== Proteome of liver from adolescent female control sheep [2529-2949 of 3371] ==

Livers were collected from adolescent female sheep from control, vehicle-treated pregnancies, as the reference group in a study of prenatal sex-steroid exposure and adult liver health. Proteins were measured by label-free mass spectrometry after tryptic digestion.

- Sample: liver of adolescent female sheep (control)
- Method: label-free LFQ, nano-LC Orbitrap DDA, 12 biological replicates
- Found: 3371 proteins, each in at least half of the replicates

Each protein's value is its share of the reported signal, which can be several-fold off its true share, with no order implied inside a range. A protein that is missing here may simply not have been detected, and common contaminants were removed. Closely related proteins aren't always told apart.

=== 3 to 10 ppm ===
Uncharacterized protein (A0A286ZVQ6) from Sus scrofa; RHEB protein (A0A287A0E5) from Sus scrofa; SUMO-activating enzyme subunit 2 (A0A287AML4) from Sus scrofa; Uncharacterized protein (ABCB7) from Bos taurus; ATP binding cassette subfamily F member 1 (ABCF1) from Ovis aries; Abhydrolase domain containing 10 (ABHD10) from Sus scrofa; Acyl-CoA dehydrogenase, very long chain (ACADVL) from Sus scrofa; Acyl-CoA thioesterase 8 (ACOT8) from Ovis aries; Acyl-coenzyme A thioesterase 9, mitochondrial (ACOT9) from Bos taurus; Acyl-CoA synthetase long chain family member 3 (ACSL3) from Ovis aries.
Adenylate cyclase 3 (ADCY3) from Sus scrofa; 1,2-dihydroxy-3-keto-5-methylthiopentene dioxygenase (ADI1) from Ovis aries; AFG3 like matrix AAA peptidase subunit 2 (AFG3L2) from Ovis aries; Alpha fetoprotein (AFP) from Ovis aries; Protein argonaute-2 (AGO2) from Bos taurus; 1-acylglycerol-3-phosphate O-acyltransferase 3 (AGPAT3) from Sus scrofa; Alkylglycerone-phosphate synthase (AGPS) from Bos taurus; A-kinase anchoring protein 10 (AKAP10) from Bos taurus; AKT serine/threonine kinase 2 (AKT2) from Equus caballus; ALG5, dolichyl-phosphate beta-glucosyltransferase (ALG5) from Bos taurus.
Amine oxidase (Flavin containing) domain 2 isoform b (Aof2) from Sus scrofa; Aminopeptidase B (AP-B) from Bos taurus; AP-1 complex subunit sigma-1A (AP1S1) from Bos taurus; AP-2 complex subunit alpha (AP2A1) from Bos taurus; AP-3 complex subunit beta (AP3B1) from Ovis aries; AP-3 complex subunit delta-1 (AP3D1) from Bos taurus; Apoptotic protease-activating factor 1 (Apaf-1) from Capra hircus; Apolipoprotein A4 (APOA4) from Ovis aries; Rho GTPase-activating protein 35 (ARHGAP35) from Sus scrofa; AT-rich interaction domain 1A (ARID1A) from Sus scrofa.
ADP-ribosylation factor-like protein 3 (ARL3) from Bos taurus; ARSB protein (ARSB) from Bos taurus; Arsenic (+3 oxidation state) methyltransferase (AS3MT) from Bos taurus; N-acylsphingosine amidohydrolase 1 (ASAH1) from Equus caballus; Asparagine synthetase (glutamine-hydrolyzing) (ASNS) from Equus caballus; Bifunctional purine biosynthesis protein ATIC (ATIC) from Bos taurus; Phospholipid-transporting ATPase (ATP11C) from Ovis aries; Calcium-transporting ATPase (ATP2C1) from Sus scrofa; ATP synthase lipid-binding protein (ATP5G3) from Sus scrofa; V-type proton ATPase subunit E 1 (ATP6V1E1) from Bos taurus.
ATP synthase mitochondrial F1 complex assembly factor 2 (ATPAF2) from Equus caballus; Uncharacterized protein (ATXN2L) from Bos taurus; Integrin subunit alphaV (B0FYY6) from Camelus bactrianus; Large proline-rich protein BAG6 (BAG6) from Sus scrofa; BolA-like protein 3 (BOLA3) from Bos taurus; Proteasome assembly chaperone 1 (BRWD1) from Sus scrofa; BSD domain-containing protein 1 (BSDC1) from Bos taurus; Transcription factor BTF3 (BTF3) from Bos taurus; Chromosome 16 open reading frame 62 (C16orf62) from Bos taurus; MICOS complex subunit MIC13 (C19orf70) from Bos taurus.
Complement C1r subcomponent like (C1RL) from Ovis aries; Chromosome 3 open reading frame 58 (C3orf58) from Bos taurus; Complement C8 beta chain (C8B) from Ovis aries; Uncharacterized protein (CAD) from Bos taurus; Calcium-binding and coiled-coil domain-containing protein 1 (CALCOCO1) from Bos taurus; Calmodulin regulated spectrin associated protein family member 3 (CAMSAP3) from Bos taurus; Carnosine synthase 1 (CARNS1) from Ovis aries; Cysteinyl-tRNA synthetase 2, mitochondrial (putative) (CARS2) from Ovis aries; Caspase 6 (CASP6) from Ovis aries; Coiled-coil and C2 domain containing 1B (CC2D1B) from Ovis aries.
Cyclin B1 interacting protein 1 (CCNB1IP1) from Ovis aries; CD48 molecule (CD48) from Equus caballus; CD5L protein (CD5L) from Bos taurus; Cadherin 16 (CDH16) from Ovis aries; Centromere protein V (CENPV) from Ovis aries; Choline/ethanolamine phosphotransferase 1 (CEPT1) from Bos taurus; Complement factor D (CFD) from Bos taurus; Complement factor properdin (CFP) from Ovis aries; Coiled-coil-helix-coiled-coil-helix domain containing 2 (CHCHD2) from Bos taurus; Charged multivesicular body protein 5-like protein (CHMP5) from Bos taurus.
Chimerin 2 (CHN2) from Equus caballus; Probable cytosolic iron-sulfur protein assembly protein CIAO1 (CIAO1) from Ovis aries; Cytoskeleton associated protein 4 (CKAP4) from Bos taurus; Chloride channel CLIC like 1 (CLCC1) from Ovis aries; ATP-dependent Clp protease proteolytic subunit (CLPP) from Ovis aries; Caseinolytic mitochondrial matrix peptidase chaperone subunit (CLPX) from Bos taurus; Clustered mitochondria protein homolog (CLUH) from Bos taurus; Cytochrome c oxidase assembly factor 4 homolog (COA4) from Sus scrofa; Collagen type XIV alpha 1 chain (COL14A1) from Bos taurus; Coatomer subunit gamma (COPG1) from Sus scrofa.
COP9 signalosome subunit 7A (COPS7A) from Ovis aries; Ubiquinone biosynthesis monooxygenase COQ6, mitochondrial (COQ6) from Ovis aries; Coenzyme Q8A (COQ8A) from Ovis aries; Heme A synthase COX15 (COX15) from Bos taurus; Cleavage and polyadenylation specific factor 7 (CPSF7) from Bos taurus; CPXV199 protein (CPXV199) from Cowpox virus; Alpha-crystallin B chain (CRYAB) from Ovis aries; Casein kinase I isoform alpha (CSNK1A1) from Ovis aries; Casein kinase II subunit alpha' (CSNK2A2) from Bos taurus; Cathepsin S (CTSS) from Ovis aries.
Cullin 1 (CUL1) from Equus caballus; Cullin 2 (CUL2) from Sus scrofa; Cullin 3 (CUL3) from Equus caballus; CutC copper transporter (CUTC) from Bos taurus; C-X-C chemokine receptor type 2 (CXCR2) from Bos indicus; Cytochrome P450 2C31 (CYP2C31) from Capra hircus; Cytochrome P450 2F3 (CYP2F3) from Capra hircus; D-2-hydroxyglutarate dehydrogenase (D2HGDH) from Ovis aries; Death-associated protein 1 (DAP) from Bos taurus; Death associated protein 3 (DAP3) from Ovis aries.
Uncharacterized protein (DCAF8) from Equus caballus; Decorin (DCN) from Ovis aries; Dynactin subunit 1 (DCTN1) from Ovis aries; Discoidin domain receptor tyrosine kinase 2 (DDR2) from Sus scrofa; DEAD-box helicase 5 (DDX5) from Equus caballus; DEK protein (DEK) from Bos taurus; Dehydrogenase/reductase SDR family member 12 (DHRS12) from Bos taurus; Diablo IAP-binding mitochondrial protein (DIABLO) from Ovis aries; Discs large MAGUK scaffold protein 1 (DLG1) from Ovis aries; Dematin (DMTN) from Bos taurus.
DnaJ subfamily B member 12-like protein (DNAJB12) from Capra hircus; DnaJ heat shock protein family (Hsp40) member B2 (DNAJB2) from Sus scrofa; DnaJ heat shock protein family (Hsp40) member C13 (DNAJC13) from Ovis aries; DnaJ heat shock protein family (Hsp40) member C7 (DNAJC7) from Ovis aries; 2-deoxynucleoside 5-phosphate N-hydrolase 1 (DNPH1) from Ovis aries; Double PHD fingers 3 (DPF3) from Equus caballus; Dermatopontin (DPT) from Bos taurus; Dpy-19 like 1 (DPY19L1) from Bos taurus; MHC class II antigen (DRA) from Ovis aries; Destrin (DSTN) from Bos taurus.
Uncharacterized protein (DUT) from Equus caballus; Uncharacterized protein (DYNC1H1) from Bos taurus; Cytoplasmic dynein 1 intermediate chain 2 (DYNC1I2) from Bos taurus; Ethylmalonyl-CoA decarboxylase 1 (ECHDC1) from Ovis aries; Endothelial differentiation related factor 1 (EDF1) from Ovis aries; Elongation factor 1-beta (EEF1B) from Sus scrofa; EF-hand domain-containing protein D2 (EFHD2) from Bos taurus; Elongation factor like GTPase 1 (EFL1) from Ovis aries; Translation initiation factor eIF2B subunit beta (EIF2B2) from Bos taurus; Eukaryotic translation initiation factor 2B subunit delta (EIF2B4) from Ovis aries.
Eukaryotic initiation factor 4A-III (EIF4A3) from Bos taurus; Eukaryotic translation initiation factor 4B (EIF4B) from Bos taurus; ELM2 and Myb/SANT domain containing 1 (ELMSAN1) from Ovis aries; Ectonucleotide pyrophosphatase/phosphodiesterase family member 3 (ENPP3) from Bos taurus; Ectonucleoside triphosphate diphosphohydrolase 4 (ENTPD4) from Bos taurus; Erythrocyte membrane protein band 4.1 like 5 (EPB41L5) from Ovis aries; EPM2A, laforin glucan phosphatase (EPM2A) from Bos taurus; ERCC excision repair 3, TFIIH core complex helicase subunit (ERCC3) from Ovis aries; Glutamate rich 5 (ERICH5) from Ovis aries; Glutamate-rich protein 5 (ERICH5) from Bos taurus.
ER lipid raft-associated 1 (ERLIN1) from Sus scrofa; Epithelial splicing regulatory protein 2 (ESRP2) from Ovis aries; Exocyst complex component 1 (EXOC1) from Bos taurus; F11 receptor (F11R) from Sus scrofa; Uncharacterized protein (F7CZQ1) from Equus caballus; Coagulation factor IX (F9) from Bos taurus; Fibulin-1 (FBLN1) from Ovis aries; Uncharacterized protein (FCGR2B) from Ovis aries; Uncharacterized protein (FCGRT) from Bos taurus; Adrenodoxin (FDX1) from Ovis aries.
Fibrinogen like 1 (FGL1) from Equus caballus; Peptidylprolyl isomerase (FKBP10) from Ovis aries; Peptidylprolyl isomerase (FKBP8) from Bos taurus; Filamin C (FLNC) from Bos taurus; Fibronectin type III domain containing 3A (FNDC3A) from Bos taurus; Protein farnesyltransferase/geranylgeranyltransferase type-1 subunit alpha (FNTA) from Bos taurus; Fat mass and obesity associated (FTO) from Ovis aries; Galactosamine (N-acetyl)-6-sulfatase (GALNS) from Ovis aries; Rab GDP dissociation inhibitor (GDI2) from Equus caballus; Gap junction beta-1 protein (GJB1) from Bos taurus.
Beta-galactosidase (GLB1) from Bos taurus; Golgi glycoprotein 1 (GLG1) from Sus scrofa; Guanine monophosphate synthase (GMPS) from Ovis aries; Guanine nucleotide-binding protein subunit alpha-14 (GNA14) from Bos taurus; Guanine nucleotide-binding protein G(q) subunit alpha (GNAQ) from Sus scrofa; Guanine nucleotide-binding protein G(I)/G(S)/G(O) subunit gamma-12 (GNG12) from Bos taurus; Golgi integral membrane protein 4 (GOLIM4) from Ovis aries; Golgi SNAP receptor complex member 1 (GOSR1) from Bos taurus; Phospholipid hydroperoxide glutathione peroxidase (GPX4) from Sus scrofa; Glutamate receptor, ionotropic, AMPA 2 (GRIA2) from Bos taurus.
Beta-adrenergic receptor kinase 1 (GRK2) from Bos taurus; Glycogen synthase kinase 3 beta (GSK3B) from Capra hircus; Guanylate kinase (GUK1) from Bos taurus; Histidine ammonia-lyase (HAL) from Bos taurus; Hemoglobin subunit epsilon-1 (HBE1) from Capra hircus; Holocytochrome c-type synthase (HCCS) from Bos taurus; Homogentisate 1,2-dioxygenase (HGD) from Sus scrofa; Huntingtin interacting protein 1 related (HIP1R) from Ovis aries; Hexokinase 1 (HK1) from Ovis aries; Heterogeneous nuclear ribonucleoprotein H2 (HNRNPH2) from Bos taurus.
HMT1 hnRNP methyltransferase-like 2 isoform 3 (HRMT1L2) from Bos taurus; Heat shock 70kDa protein 6 (HSP70B) (HSPA6) from Sus scrofa; Heat shock protein family H (Hsp110) member 1 (HSPH1) from Equus caballus; Intercellular adhesion molecule-1 (ICAM-1) from Ovis aries; Importin 11 (IPO11) from Ovis aries; IQ motif containing GTPase activating protein 2 (IQGAP2) from Equus caballus; Inter-alpha-trypsin inhibitor heavy chain 3 (ITIH3) from Ovis aries; Farnesyl pyrophosphate synthase-like protein (K9K3N0) from Equus caballus; Asparaginyl-tRNA synthetase, cytoplasmic-like protein (K9KD17) from Equus caballus; Kelch domain containing 1 (KLHDC1) from Equus caballus.
Importin subunit alpha (KPNA6) from Equus caballus; L-2-hydroxyglutarate dehydrogenase (L2HGDH) from Ovis aries; La ribonucleoprotein domain family member 4 (LARP4) from Ovis aries; Lipocalin 2 (LCN2) from Ovis aries; Lymphocyte cytosolic protein 2 (LCP2) from Ovis aries; Lactate dehydrogenase D (LDHD) from Bos taurus; Galectin (LGALS3) from Ovis aries; Protein lin-7 homolog A (LIN7A) from Bos taurus; Lipase maturation factor (LMF2) from Ovis aries; Lamin B2 (LMNB2) from Ovis aries.
Uncharacterized protein (LOC101102297) from Ovis aries; Apoptosis-associated speck-like protein containing a CARD (LOC101105208) from Capra hircus; Uncharacterized protein (LOC101119384) from Ovis aries; Sulfotransferase (LOC514658) from Bos taurus; LOC517246 protein (LOC517246) from Bos taurus; Inhibitor of carbonic anhydrase (LOC525947) from Bos taurus; Lysophosphatidylcholine acyltransferase 3 (LPCAT3) from Ovis aries; Lysophosphatidylcholine acyltransferase 3 (LPCAT3) from Sus scrofa; Low density lipoprotein receptor-related protein associated protein 1 (LRPAP1) from Bos taurus; U6 snRNA-associated Sm-like protein LSm4 (LSM4) from Bos taurus.
U6 snRNA-associated Sm-like protein LSm5 (LSM5) from Bos taurus; LUC7-like (S. cerevisiae) (LUC7L) from Bos taurus; Mastermind-like protein 2 (MAML2) from Bos taurus; Alpha-mannosidase (MAN2A1) from Ovis aries; Mitogen-activated protein kinase (MAPK14) from Equus caballus; E3 ubiquitin-protein ligase MARCHF5 (MARCHF5) from Bos taurus; Methionyl-tRNA synthetase (MARS) from Ovis aries; Methionine--tRNA ligase, mitochondrial (MARS2) from Bos taurus; Methyl-CpG binding domain protein 1 (MBD1) from Bos taurus; Mannan-binding lectin A (MBL-A) from Bos taurus.
Membrane bound O-acyltransferase domain containing 7 (MBOAT7) from Sus scrofa; Malonyl-CoA-acyl carrier protein transacylase (MCAT) from Ovis aries; Mitochondrial calcium uniporter (MCU) from Equus caballus; Phosphopantothenoylcysteine decarboxylase (MDS018) from Bos taurus; Malic enzyme (ME2) from Sus scrofa; ER membrane protein complex subunit 5 (MMGT1) from Bos taurus; MOB kinase activator 1B (MOB1B) from Equus caballus; Multiple PDZ domain crumbs cell polarity complex component (MPDZ) from Sus scrofa; Mannose-6-phosphate isomerase (MPI) from Ovis aries; Myeloperoxidase (MPO) from Ovis aries.
Mitochondrial ribosomal protein S22 (MRPS22) from Ovis aries; Mitochondrial ribosomal protein S25 (MRPS25) from Equus caballus; Mitochondrial ribosomal protein S7 (MRPS7) from Sus scrofa; DNA mismatch repair protein Msh2 (MSH2) from Bos taurus; ATP synthase F(0) complex subunit a (MT-ATP6) from Ovis aries; MTCH1 protein (MTCH1) from Bos taurus; Metadherin (MTDH) from Bos taurus; Methylenetetrahydrofolate dehydrogenase (NADP+ dependent) 1 like (MTHFD1L) from Ovis aries; Mitochondrial translational initiation factor 3 (MTIF3) from Ovis aries; Methionine synthase (MTR) from Ovis aries.
Metaxin-1 (MTX1) from Bos taurus; Unconventional myosin-Id (MYO1D) from Bos taurus; N(alpha)-acetyltransferase 11, NatA catalytic subunit (NAA11) from Bos taurus; N(alpha)-acetyltransferase 15, NatA auxiliary subunit (NAA15) from Bos taurus; Uncharacterized protein (NASP) from Ovis aries; Neurobeachin (NBEA) from Ovis aries; Condensin complex subunit 1 (NCAPD2) from Ovis aries; Nuclear receptor coactivator 1 (NCOA1) from Sus scrofa; Nuclear receptor coactivator 5 (NCOA5) from Equus caballus; NADH dehydrogenase [ubiquinone] 1 beta subcomplex subunit 6 (NDUFB6) from Bos taurus.
NADH:ubiquinone oxidoreductase subunit V3 (NDUFV3) from Bos taurus; Ubiquitin-like protein NEDD8 (NEDD8) from Bos taurus; NEK6 protein (NEK6) from Bos taurus; NFU1 iron-sulfur cluster scaffold (NFU1) from Bos taurus; NGFR protein (NGFR) from Bos taurus; NHL repeat containing 3 (NHLRC3) from Bos taurus; NME/NM23 family member 7 (NME7) from Sus scrofa; Nucleolar protein 6 (NOL6) from Bos taurus; Nucleolar protein 16 (NOP16) from Bos taurus; NOP56 ribonucleoprotein (NOP56) from Ovis aries.
Nucleotide binding protein like (NUBPL) from Bos taurus; Bis(5'-nucleosyl)-tetraphosphatase [asymmetrical] (NUDT2) from Bos taurus; Nucleoporin 153 (NUP153) from Ovis aries; Nucleoporin 160 (NUP160) from Ovis aries; Nucleoporin 205 (NUP205) from Sus scrofa; NUPL1 protein (NUPL1) from Bos taurus; Ornithine aminotransferase, mitochondrial (OAT) from Bos taurus; 2-oxoglutarate and iron dependent oxygenase domain containing 3 (OGFOD3) from Equus caballus; Non-structural protein (ORF1a) from Porcine reproductive and respiratory syndrome virus; OS9, endoplasmic reticulum lectin (OS9) from Ovis aries.
Osteoclast-stimulating factor 1 (OSTF1) from Bos taurus; Bucentaur-2 (p97bcnt2) from Bos taurus; Peptidyl arginine deiminase 2 (PADI2) from Ovis aries; Platelet-activating factor acetylhydrolase IB subunit alpha1 (PAFAH1B3) from Bos taurus; PARP2 from Ovis aries; Protocadherin beta 5 (PCDHB5) from Sus scrofa; Procollagen C-endopeptidase enhancer (PCOLCE) from Bos taurus; Pyruvate dehydrogenase protein X component (PDHX) from Bos taurus; Protein disulfide-isomerase (PDIA4) from Sus scrofa; Protein disulfide-isomerase A5 (PDIA5) from Bos taurus.
Chronophin (PDXP) from Bos taurus; Phosphoprotein enriched in astrocytes 15 (PEA15) from Bos taurus; Peroxisomal biogenesis factor 19 (PEX19) from Ovis aries; 6-phosphofructokinase (PFKP) from Ovis aries; Uncharacterized protein (PGM5) from Sus scrofa; Glycerol-3-phosphate phosphatase (PGP) from Bos taurus; Phosphoinositide-3-kinase adaptor protein 1 (PIK3AP1) from Ovis aries; Phosphatidylinositol transfer protein alpha isoform (PITPNA) from Bos taurus; Putative phospholipase B-like 2 (PLBD2) from Bos taurus; Plasminogen (PLG) from Capra hircus.
Phosphomannomutase 2 (PMM2) from Bos taurus; Peptidase, mitochondrial processing alpha subunit (PMPCA) from Equus caballus; Protein O-glucosyltransferase 1 (POGLUT1) from Ovis aries; Protein phosphatase, Mg2+/Mn2+ dependent 1F (PPM1F) from Ovis aries; Protein phosphatase methylesterase 1 (PPME1) from Bos taurus; Serine/threonine-protein phosphatase PP1-gamma catalytic subunit (PPP1CC) from Bos taurus; Protein phosphatase 1 regulatory subunit 12A (PPP1R12A) from Equus caballus; Serine/threonine-protein phosphatase (PPP5C) from Bos taurus; Palmitoyl-protein thioesterase 1 (PPT1) from Ovis aries; Lysosomal Pro-X carboxypeptidase (PRCP) from Bos taurus.
Protein kinase C beta type (PRKCB) from Bos taurus; U4/U6 small nuclear ribonucleoprotein Prp3 (PRPF3) from Bos taurus; Pre-mRNA processing factor 6 (PRPF6) from Sus scrofa; Phosphoribosyl pyrophosphate synthetase associated protein 1 (PRPSAP1) from Sus scrofa; Proline rich coiled-coil 2A (PRRC2A) from Ovis aries; Prune exopolyphosphatase 1 (PRUNE1) from Ovis aries; 26S proteasome non-ATPase regulatory subunit 5 (PSMD5) from Bos taurus; Proteasome inhibitor PI31 subunit (PSMF1) from Bos taurus; Prostate tumor-overexpressed gene 1 protein homolog (PTOV1) from Bos taurus; Protein tyrosine phosphatase, non-receptor type 23 (PTPN23) from Bos taurus.
Poly(U) binding splicing factor 60 (PUF60) from Sus scrofa; Peroxisomal membrane protein 2 (PXMP2) from Bos taurus; Bak protein (Q9MZS6) from Ovis aries; RAB5B, member RAS oncogene family (RAB5B) from Equus caballus; RAS like proto-oncogene B (RALB) from Bos taurus; Ran-binding protein 10 (RANBP10) from Bos taurus; Ribokinase (RBKS) from Bos taurus; RNA binding motif protein 39 (RBM39) from Ovis aries; RNA-binding protein 4 (RBM4) from Bos taurus; Retinol dehydrogenase 14 (RDH14) from Bos taurus.
ATP-dependent DNA helicase (RECQL) from Bos taurus; N-acylglucosamine 2-epimerase (RENBP) from Bos taurus; Replication factor C subunit 3 (RFC3) from Bos taurus; Regulator of G protein signaling 13 (RGS13) from Sus scrofa; Rho-associated protein kinase 2 (ROCK2) from Sus scrofa; Ribulose-phosphate 3-epimerase (RPE) from Bos taurus; Large ribosomal subunit protein uL24 (RPL26) from Bos taurus; Large ribosomal subunit protein eL43 (RPL37A) from Bos taurus; Regulation of nuclear pre-mRNA domain containing 1B (RPRD1B) from Equus caballus; related Ras Viral (R-ras) oncogene homolog (RRAS) from Bos taurus.
RNA 3'-terminal phosphate cyclase (RTCA) from Bos taurus; Protein S100 (S100A12) from Ovis aries; Protein S100-A4 (S100A4) from Bos taurus; Protein S100-B (S100B) from Bos taurus; Serum amyloid A like 1 (SAAL1) from Bos taurus; SUMO-activating enzyme subunit 1 (SAE1) from Bos taurus; Sterile alpha and TIR motif containing 1 (SARM1) from Ovis aries; Serine--tRNA ligase, mitochondrial (SARS2) from Bos taurus; Uncharacterized protein (SDCBP) from Sus scrofa; Epimerase family protein SDR39U1 (SDR39U1) from Bos taurus.
SEC14 like lipid binding 3 (SEC14L3) from Ovis aries; SEC24 homolog B, COPII coat complex component (SEC24B) from Ovis aries; Splicing factor 3b subunit 2 (SF3B2) from Bos taurus; Sideroflexin (SFXN5) from Ovis aries; Uncharacterized protein (SGK3) from Ovis aries; N-sulfoglucosamine sulfohydrolase (SGSH) from Ovis aries; Small glutamine-rich tetratricopeptide repeat-containing protein alpha (SGTA) from Bos taurus; SH2 domain containing 4A (SH2D4A) from Bos taurus; Shootin 1 (SHTN1) from Equus caballus; S-phase kinase-associated protein 1 (SKP1) from Bos taurus.
MHC class I antigen (SLA-2) from Sus scrofa; Solute carrier family 35 member D2-like protein (SLC35D1) from Bos taurus; Sorting nexin 12 (SNX12) from Sus scrofa; O-acyltransferase (SOAT2) from Bos taurus; Sorbin and SH3 domain containing 3 (SORBS3) from Sus scrofa; SPHK1 interactor, AKAP domain containing (SPHKAP) from Sus scrofa; Signal recognition particle subunit SRP72 (SRP72) from Equus caballus; Serrate RNA effector molecule homolog (SRRT) from Bos taurus; Serine/arginine-rich splicing factor 1 (SRSF1) from Bos taurus; Single-stranded DNA-binding protein, mitochondrial (SSBP1) from Bos taurus.
Stabilin 1 (STAB1) from Bos taurus; Signal transducing adaptor family member 2 (STAP2) from Ovis aries; Signal transducer and activator of transcription (STAT2) from Ovis aries; Uncharacterized protein (STIM1) from Sus scrofa; Syntaxin binding protein 3 (STXBP3) from Bos taurus; Sad1 and UNC84 domain containing 2 (SUN2) from Equus caballus; Tyrosine aminotransferase (TAT) from Ovis aries; Tubulin-folding cofactor B (TBCB) from Bos taurus; Tubulin folding cofactor E like (TBCEL) from Equus caballus; L-threonine 3-dehydrogenase, mitochondrial (TDH) from Bos taurus.
Tudor domain containing 7 (TDRD7) from Sus scrofa; Transcription factor A, mitochondrial (TFAM) from Capra hircus; Uncharacterized protein (THOC2) from Bos taurus; THUMP domain-containing protein 1 (THUMPD1) from Bos taurus; TIA1 cytotoxic granule associated RNA binding protein like 1 (TIAL1) from Equus caballus; Protein kish-A (TMEM167A) from Bos taurus; Transmembrane protein 248 (TMEM248) from Bos taurus; Transmembrane protein 256 (TMEM256) from Bos taurus; Thioredoxin-related transmembrane protein 1 (TMX1) from Bos taurus; TNF alpha induced protein 8 (TNFAIP8) from Ovis aries.
Transportin 2 (TNPO2) from Equus caballus; Transportin 3 (TNPO3) from Bos taurus; Uncharacterized protein (TOP1) from Ovis aries; TP53RK binding protein (TPRKB) from Ovis aries; Transformer-2 protein homolog beta (TRA2B) from Bos taurus; TNF receptor associated factor 2 (TRAF2) from Ovis aries; Uncharacterized protein (TRAP1) from Sus scrofa; Tripartite motif containing 24 (TRIM24) from Bos taurus; Tripartite terminase subunit 1 (TRM1) from Equine herpesvirus 2; tRNA nucleotidyl transferase 1 (TRNT1) from Ovis aries.
Taxilin alpha (TXLNA) from Bos taurus; Ubiquitin-like modifier-activating enzyme 3 (UBA3) from Bos taurus; UBAP2L protein (UBAP2L) from Bos taurus; Ubiquitin-conjugating enzyme E2 G2 (UBE2G2) from Bos taurus; NEDD8-conjugating enzyme Ubc12 (UBE2M) from Bos taurus; UBX domain protein 4 (UBXN4) from Sus scrofa; Ubiquitin recognition factor in ER associated degradation 1 (UFD1) from Sus scrofa; UDP-glucuronosyltransferase (UGT1A9) from Ovis aries; Uridine monophosphate synthetase (UMPS) from Ovis aries; Ubiquitin carboxyl-terminal hydrolase 4 (USP4) from Bos taurus.
MATH (Meprin-associated Traf homology) domain containing family member (Math-33)-like (USP7) from Bos taurus; Putative phosphate carrier protein mitochondrial sus scrofa solute carrier family 25 member 3 (V5H5D0) from Ixodes ricinus; Uncharacterized protein (VPS4A) from Bos taurus; Uncharacterized protein (W5P3E7) from Ovis aries; Uncharacterized protein (W5P5R4) from Ovis aries; Uncharacterized protein (W5PDX5) from Ovis aries; Uncharacterized protein (W5PR65) from Ovis aries; WAS protein family member 3 (WASF3) from Sus scrofa; WD repeat-containing protein 44 (WDR44) from Bos taurus; XPC complex subunit, DNA damage recognition and repair factor (XPC) from Bos taurus.
X-prolyl aminopeptidase 3 (XPNPEP3) from Ovis aries; Exportin for tRNA (XPOT) from Sus scrofa; X-ray repair cross complementing 5 (XRCC5) from Ovis aries; Uncharacterized protein (XRCC6) from Ovis aries; 14-3-3 protein eta (YWHAH) from Bos taurus; YY1 transcription factor (YY1) from Sus scrofa; Zinc finger CCCH domain-containing protein 15 (ZC3H15) from Bos taurus; Zinc finger RNA binding protein (ZFR) from Sus scrofa; Zinc metallopeptidase STE24 (ZMPSTE24) from Equus caballus; Zinc finger protein 207 (ZNF207) from Bos taurus.
ZNRF2 protein (ZNRF2) from Bos taurus.